# P0007F06.13, 1,3-beta-glucan synthase, Oryza sativa

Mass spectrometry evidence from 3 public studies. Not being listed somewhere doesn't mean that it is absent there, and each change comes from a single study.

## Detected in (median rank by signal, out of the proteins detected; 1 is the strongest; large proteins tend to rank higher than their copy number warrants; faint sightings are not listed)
- seed: #3300 of 6000 (1 study)
- leaf: #4200 of 7700 (2 studies, 4100 to 4300)

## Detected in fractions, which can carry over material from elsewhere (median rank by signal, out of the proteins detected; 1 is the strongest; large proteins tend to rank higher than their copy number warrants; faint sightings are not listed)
- leaf sheath, plasma membrane: #29 of 1900 (1 study)
- leaf, plasma membrane: #35 of 2000 (1 study)
- etiolated seedling, plasma membrane: #40 of 1500 (1 study)